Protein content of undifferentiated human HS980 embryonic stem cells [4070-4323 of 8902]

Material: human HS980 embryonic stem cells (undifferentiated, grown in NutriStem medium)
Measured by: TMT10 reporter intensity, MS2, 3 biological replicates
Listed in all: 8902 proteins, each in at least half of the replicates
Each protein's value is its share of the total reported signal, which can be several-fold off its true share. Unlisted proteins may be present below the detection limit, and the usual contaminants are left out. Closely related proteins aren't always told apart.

Glycoprotein-N-acetylgalactosamine 3-beta-galactosyltransferase 1 (C1GALT1): 52 ppm; Activating signal cointegrator 1 complex subunit 2 (ASCC2): 52 ppm; Mitochondrial tRNA-specific 2-thiouridylase 1 (TRMU): 52 ppm; M-phase phosphoprotein 8 (MPHOSPH8): 52 ppm; GDP-fucose protein O-fucosyltransferase 2 (POFUT2): 52 ppm; sn-1-specific diacylglycerol lipase ABHD11 (ABHD11): 52 ppm; RNA-binding protein 45 (RBM45): 52 ppm; DnaJ homolog subfamily C member 21 (DNAJC21): 52 ppm; PRKCA-binding protein (PICK1): 52 ppm; Nonsense-mediated mRNA decay factor SMG7 (SMG7): 52 ppm; HCLS1-binding protein 3 (HS1BP3): 52 ppm; UDP-glucose:glycoprotein glucosyltransferase 2 (UGGT2): 52 ppm.
Transcription initiation factor TFIID subunit 1 (TAF1/TAF1L): 52 ppm; Lysosomal acid lipase/cholesteryl ester hydrolase (LIPA): 51 ppm; AN1-type zinc finger protein 6 (ZFAND6): 51 ppm; Muscleblind-like protein 1 (MBNL1): 51 ppm; Antiviral innate immune response effector IFIT1 (IFIT1): 51 ppm; 5'-nucleotidase (NT5E): 51 ppm; Beta-1,4-galactosyltransferase 4 (B4GALT4): 51 ppm; Embigin (EMB): 51 ppm; Small ribosomal subunit protein mS25 (MRPS25): 51 ppm; RAC-alpha serine/threonine-protein kinase (AKT1): 51 ppm; Ligand-dependent nuclear receptor-interacting factor 1 (LRIF1): 51 ppm; Rho guanine nucleotide exchange factor 11 (ARHGEF11): 51 ppm.
Peptidyl-prolyl cis-trans isomerase FKBP2 (FKBP2): 51 ppm; RAD51-associated protein 1 (RAD51AP1): 51 ppm; Steroid receptor RNA activator 1 (SRA1): 51 ppm; Non-structural maintenance of chromosomes element 1 homolog (NSMCE1): 51 ppm; Sterile alpha motif domain-containing protein 1 (SAMD1): 51 ppm; DNA-3-methyladenine glycosylase (MPG): 51 ppm; Dual specificity mitogen-activated protein kinase kinase 7 (MAP2K7): 51 ppm; Lysosomal alpha-mannosidase (MAN2B1): 51 ppm; Stromal cell-derived factor 2 (SDF2): 51 ppm; ER membrane protein complex subunit 10 (EMC10): 51 ppm; Phosphatidylserine lipase ABHD16A (ABHD16A): 51 ppm; Opioid growth factor receptor (OGFR): 51 ppm.
Ufm1-specific protease 2 (UFSP2): 51 ppm; Cytosolic 5'-nucleotidase 3A (NT5C3A): 51 ppm; Partitioning defective 6 homolog beta (PARD6B): 51 ppm; Pre-rRNA-processing protein TSR2 homolog (TSR2): 51 ppm; Pleckstrin homology-like domain family A member 1 (PHLDA1): 51 ppm; Coiled-coil domain containing 9 (CCDC9): 51 ppm; 2-(3-amino-3-carboxypropyl)histidine synthase subunit 1 (DPH1): 51 ppm; Echinoderm microtubule-associated protein-like 3 (EML3): 50 ppm; Protein LZIC (LZIC): 50 ppm; Deaminated glutathione amidase (NIT1): 50 ppm; Solute carrier family 38 member 10 (SLC38A10): 50 ppm; Putative divalent cation/proton antiporter TMEM165 (TMEM165): 50 ppm.
Vacuolar-sorting protein SNF8 (SNF8): 50 ppm; Endoplasmic reticulum membrane protein complex subunit 7 (EMC7): 50 ppm; Ras-related protein Rab-17 (RAB17): 50 ppm; Large ribosomal subunit protein mL52 (MRPL52): 50 ppm; Ubiquitin-like-conjugating enzyme ATG3 (ATG3): 50 ppm; Soluble lamin-associated protein of 75 kDa (FAM169A): 50 ppm; General transcription factor IIE subunit 1 (GTF2E1): 50 ppm; DNA polymerase delta subunit 2 (POLD2): 50 ppm; Charged multivesicular body protein 3 (CHMP3): 50 ppm; Pericentrin (PCNT): 50 ppm; Coiled-coil domain-containing protein 12 (CCDC12): 50 ppm; Transcription initiation factor TFIID subunit 4 (TAF4): 50 ppm.
Probable cysteine--tRNA ligase, mitochondrial (CARS2): 50 ppm; Protein Jade-3 (JADE3): 50 ppm; Required for meiotic nuclear division protein 1 homolog (RMND1): 50 ppm; Soluble calcium-activated nucleotidase 1 (CANT1): 50 ppm; E3 ubiquitin-protein ligase TRIM32 (TRIM32): 50 ppm; Ras-related protein Rab-4A (RAB4A): 50 ppm; 18S rRNA (guanine-N(7))-methyltransferase (BUD23): 50 ppm; Mismatch repair endonuclease PMS2 (PMS2): 50 ppm; Protein kinase C iota type (PRKCI): 50 ppm; Tax1-binding protein 3 (TAX1BP3): 50 ppm; p53 and DNA damage-regulated protein 1 (PDRG1): 50 ppm; Glutamyl aminopeptidase (ENPEP): 50 ppm.
Actin-binding protein WASF1 (WASF1): 50 ppm; E3 ubiquitin-protein ligase RAD18 (RAD18): 50 ppm; PH domain leucine-rich repeat-containing protein phosphatase 1 (PHLPP1): 50 ppm; Ubiquitin-conjugating enzyme E2 D1 (UBE2D1/UBE2D4): 50 ppm; Ribosomal RNA-processing protein 7 homolog A (RRP7A): 50 ppm; Phospholipase DDHD1 (DDHD1): 50 ppm; Schlafen family member 5 (SLFN5): 50 ppm; AF4/FMR2 family member 4 (AFF4): 50 ppm; Dynamin-3 (DNM3): 50 ppm; Mediator of RNA polymerase II transcription subunit 23 (MED23): 50 ppm; E3 ubiquitin-protein ligase MIB1 (MIB1): 50 ppm; Transcriptional regulator protein Pur-beta (PURB): 50 ppm.
Ribonuclease P protein subunit p20 (POP7): 50 ppm; Queuine tRNA-ribosyltransferase catalytic subunit 1 (QTRT1): 50 ppm; Multivesicular body subunit 12A (MVB12A): 49 ppm; Stonin-1 (STON1): 49 ppm; Glycine cleavage system H protein, mitochondrial (GCSH): 49 ppm; Electrogenic aspartate/glutamate antiporter SLC25A12, mitochondrial (SLC25A12): 49 ppm; Translation initiation factor eIF2B subunit epsilon (EIF2B5): 49 ppm; RNA binding motif protein, X-linked-like-1 (RBMXL1): 49 ppm; Tripeptidyl-peptidase 1 (TPP1): 49 ppm; Geranylgeranyl transferase type-2 subunit beta (RABGGTB): 49 ppm; Protein ZNRD2 (ZNRD2): 49 ppm; Peptidyl-prolyl cis-trans isomerase FKBP7 (FKBP7): 49 ppm.
Constitutive coactivator of PPAR-gamma-like protein 2 (FAM120C): 49 ppm; Ras GTPase-activating protein 3 (RASA3): 49 ppm; Rho family-interacting cell polarization regulator 1 (RIPOR1): 49 ppm; Homeobox protein TGIF1 (TGIF1): 49 ppm; Chitinase domain-containing protein 1 (CHID1): 49 ppm; Cyclin-dependent kinase 16 (CDK16): 49 ppm; Acyl-CoA synthetase short-chain family member 3, mitochondrial (ACSS3): 49 ppm; Neurofilament medium polypeptide (NEFM): 49 ppm; Aldo-keto reductase family 1 member C1 (AKR1C1): 49 ppm; 4-hydroxyphenylpyruvate dioxygenase-like protein (HPDL): 49 ppm; MOB kinase activator 3A (MOB3A): 49 ppm; GRIP and coiled-coil domain-containing protein 1 (GCC1): 49 ppm.
Platelet-activating factor acetylhydrolase IB subunit alpha2 (PAFAH1B2): 49 ppm; Zinc finger protein 813 (ZNF813): 49 ppm; MICOS complex subunit MIC13 (MICOS13): 49 ppm; Rab11 family-interacting protein 5 (RAB11FIP5): 49 ppm; Transcription and mRNA export factor ENY2 (ENY2): 49 ppm; S-phase kinase-associated protein 2 (SKP2): 49 ppm; Isobutyryl-CoA dehydrogenase, mitochondrial (ACAD8): 49 ppm; YEATS domain-containing protein 4 (YEATS4): 49 ppm; Volume-regulated anion channel subunit LRRC8D (LRRC8D): 49 ppm; Choline kinase alpha (CHKA): 49 ppm; N-acetyltaurine hydrolase (PTER): 49 ppm; Testis-specific Y-encoded-like protein 5 (TSPYL5): 49 ppm.
Hippocalcin-like protein 1 (HPCAL1/HPCA): 49 ppm; Dymeclin (DYM): 49 ppm; Caspase activity and apoptosis inhibitor 1 (CAAP1): 48 ppm; Haloacid dehalogenase-like hydrolase domain-containing protein 2 (HDHD2): 48 ppm; Protein numb homolog (NUMB): 48 ppm; PDZ and LIM domain protein 4 (PDLIM4): 48 ppm; SH3 and multiple ankyrin repeat domains protein 2 (SHANK2): 48 ppm; RNA guanine-N7 methyltransferase activating subunit (RAMAC/RAMACL): 48 ppm; ATP-dependent DNA helicase DDX31 (DDX31): 48 ppm; RING finger protein unkempt homolog (UNK): 48 ppm; Dual specificity protein phosphatase 23 (DUSP23): 48 ppm; Coiled-coil domain-containing protein 43 (CCDC43): 48 ppm.
[Pyruvate dehydrogenase (acetyl-transferring)] kinase isozyme 1, mitochondrial (PDK1): 48 ppm; Parathymosin (PTMS): 48 ppm; Dysferlin (DYSF): 48 ppm; Protein FAM83H (FAM83H): 48 ppm; Peroxisomal ATPase PEX1 (PEX1): 48 ppm; ATP synthase F(1) complex subunit delta, mitochondrial (ATP5F1D): 48 ppm; Programmed cell death protein 6 (PDCD6): 48 ppm; Intraflagellar transport protein 81 homolog (IFT81): 48 ppm; Folliculin (FLCN): 48 ppm; Cysteine protease ATG4B (ATG4B): 48 ppm; Protein O-mannose kinase (POMK): 48 ppm; Serine/threonine-protein phosphatase 4 regulatory subunit 3B (PPP4R3B): 48 ppm.
2-iminobutanoate/2-iminopropanoate deaminase (RIDA): 48 ppm; PDZ and LIM domain protein 2 (PDLIM2): 48 ppm; Protein-lysine N-trimethyltransferase SMYD5 (SMYD5): 48 ppm; Immunoglobulin superfamily member 3 (IGSF3): 48 ppm; Iron-responsive element-binding protein 2 (IREB2): 48 ppm; Large ribosomal subunit protein mL54 (MRPL54): 48 ppm; E3 SUMO-protein ligase PIAS4 (PIAS4): 48 ppm; Matrix remodeling-associated protein 8 (MXRA8): 48 ppm; Nucleoside diphosphate kinase 3 (NME3): 48 ppm; Kinesin-like protein KIF3B (KIF3B): 48 ppm; Small ribosomal subunit protein mS34 (MRPS34): 48 ppm; tRNA (cytosine(72)-C(5))-methyltransferase NSUN6 (NSUN6): 48 ppm.
C2 domain-containing protein 5 (C2CD5): 48 ppm; Vacuolar protein sorting-associated protein 41 homolog (VPS41): 48 ppm; B-cell lymphoma/leukemia 10 (BCL10): 48 ppm; AP-1 complex subunit sigma-2 (AP1S2): 48 ppm; Nonsense-mediated mRNA decay factor SMG8 (SMG8): 48 ppm; 3-ketoacyl-CoA thiolase, peroxisomal (ACAA1): 48 ppm; BLOC-2 complex member HPS6 (HPS6): 48 ppm; E3 ubiquitin-protein ligase RBX1 (RBX1): 48 ppm; Protein TASOR 2 (TASOR2): 48 ppm; Ubiquitin carboxyl-terminal hydrolase 22 (USP22): 48 ppm; Ubiquitin-conjugating enzyme E2 Q1 (UBE2Q1): 48 ppm; WD repeat domain phosphoinositide-interacting protein 4 (WDR45): 48 ppm.
Glycerol-3-phosphate acyltransferase 4 (GPAT4): 48 ppm; ADP-ribosylation factor 5 (ARF5): 48 ppm; Choline transporter-like protein 1 (SLC44A1): 48 ppm; Ran-binding protein 10 (RANBP10): 48 ppm; DNA-directed RNA polymerases I, II, and III subunit RPABC5 (POLR2L): 48 ppm; Ras-related protein Rab-31 (RAB31): 48 ppm; High affinity cationic amino acid transporter 1 (SLC7A1): 48 ppm; Serine/threonine-protein kinase pim-2 (PIM2): 48 ppm; Matrix-remodeling-associated protein 5 (MXRA5): 48 ppm; Protein tyrosine phosphatase type IVA 1 (PTP4A1): 48 ppm; SPRY domain-containing protein 4 (SPRYD4): 47 ppm; Tetratricopeptide repeat protein 19, mitochondrial (TTC19): 47 ppm.
Solute carrier family 12 member 9 (SLC12A9): 47 ppm; Progranulin (GRN): 47 ppm; mRNA-decapping enzyme 1B (DCP1B): 47 ppm; Polycomb protein EED (EED): 47 ppm; NADH-cytochrome b5 reductase 2 (CYB5R2): 47 ppm; RISC-loading complex subunit TARBP2 (TARBP2): 47 ppm; Mannosyl-oligosaccharide 1,2-alpha-mannosidase IA (MAN1A1): 47 ppm; Vinexin (SORBS3): 47 ppm; Translational activator of cytochrome c oxidase 1 (TACO1): 47 ppm; Magnesium transporter NIPA2 (NIPA2): 47 ppm; Protein MEMO1 (MEMO1): 47 ppm; Pantothenate kinase 1 (PANK1): 47 ppm.
Glutathione S-transferase LANCL1 (LANCL1): 47 ppm; Rap1 GTPase-activating protein 2 (RAP1GAP2): 47 ppm; SAM and SH3 domain-containing protein 1 (SASH1): 47 ppm; Choline/ethanolamine transporter FLVCR1 (FLVCR1): 47 ppm; Transcriptional activator protein Pur-alpha (PURA): 47 ppm; CDGSH iron-sulfur domain-containing protein 1 (CISD1): 47 ppm; Probable E3 ubiquitin-protein ligase HECTD4 (HECTD4): 47 ppm; Hydroxymethylglutaryl-CoA lyase, mitochondrial (HMGCL): 47 ppm; Inhibitor of nuclear factor kappa-B kinase subunit beta (IKBKB): 47 ppm; Coiled-coil domain-containing protein 14 (CCDC14): 47 ppm; Epidermal growth factor receptor kinase substrate 8 (EPS8): 47 ppm; WW domain-binding protein 4 (WBP4): 47 ppm.
GA-binding protein subunit beta-1 (GABPB1): 47 ppm; Synaptotagmin-1 (SYT1): 47 ppm; Bromodomain adjacent to zinc finger domain protein 2B (BAZ2B): 47 ppm; Small ribosomal subunit protein mS35 (MRPS35): 47 ppm; Calcineurin-binding protein cabin-1 (CABIN1): 47 ppm; Exostosin-like 2 (EXTL2): 47 ppm; Protein FAM162A (FAM162A): 47 ppm; Small vasohibin-binding protein (SVBP): 47 ppm; Phosphomevalonate kinase (PMVK): 47 ppm; Septin-8 (SEPTIN8): 47 ppm; Nucleoporin NUP42 (NUP42): 47 ppm; Tetraspanin-6 (TSPAN6): 47 ppm.
Pre-B-cell leukemia transcription factor 1 (PBX1): 47 ppm; Cell division cycle-associated protein 3 (CDCA3): 47 ppm; KH homology domain-containing protein 4 (KHDC4): 47 ppm; Beclin-1 (BECN1): 47 ppm; Small ribosomal subunit protein uS17m (MRPS17): 47 ppm; Disintegrin and metalloproteinase domain-containing protein 9 (ADAM9): 47 ppm; Protein arginine methyltransferase NDUFAF7, mitochondrial (NDUFAF7): 47 ppm; E3 ubiquitin-protein transferase MAEA (MAEA): 47 ppm; Cytochrome c oxidase subunit 6B1 (COX6B1): 47 ppm; Large ribosomal subunit protein mL48 (MRPL48): 47 ppm; Microspherule protein 1 (MCRS1): 46 ppm; Protein GPR107 (GPR107): 46 ppm.
Protein BRICK1 (BRK1): 46 ppm; Son of sevenless homolog 1 (SOS1): 46 ppm; 1-phosphatidylinositol 4,5-bisphosphate phosphodiesterase beta-4 (PLCB4): 46 ppm; BTB/POZ domain-containing protein KCTD15 (KCTD15): 46 ppm; Centrosome-associated protein 350 (CEP350): 46 ppm; Ubiquitin-conjugating enzyme E2 D3 (UBE2D3): 46 ppm; Rabenosyn-5 (RBSN): 46 ppm; Ras-related protein Rap-2b (RAP2B): 46 ppm; Coiled-coil domain-containing protein 8 (CCDC8): 46 ppm; U6 snRNA-associated Sm-like protein LSm3 (LSM3): 46 ppm; DnaJ homolog subfamily C member 15 (DNAJC15): 46 ppm; Sulfide:quinone oxidoreductase, mitochondrial (SQOR): 46 ppm.
Surfeit locus protein 4 (SURF4): 46 ppm; Glutathione S-transferase C-terminal domain-containing protein (GSTCD): 46 ppm; GDP-fucose protein O-fucosyltransferase 1 (POFUT1): 46 ppm; CCR4-NOT transcription complex subunit 9 (CNOT9): 46 ppm; Translocating chain-associated membrane protein 1 (TRAM1): 46 ppm; Protein farnesyltransferase subunit beta (CHURC1-FNTB): 46 ppm; Endoplasmic reticulum junction formation protein lunapark (LNPK): 46 ppm; Forkhead box protein O1 (FOXO1): 46 ppm; Proline-rich protein PRCC (PRCC): 46 ppm; ATPase family AAA domain-containing protein 5 (ATAD5): 46 ppm; Probable ribosome biogenesis protein RLP24 (RSL24D1): 46 ppm; Calsyntenin-1 (CLSTN1): 46 ppm.
Spastin (SPAST): 46 ppm; Rap guanine nucleotide exchange factor 1 (RAPGEF1): 46 ppm.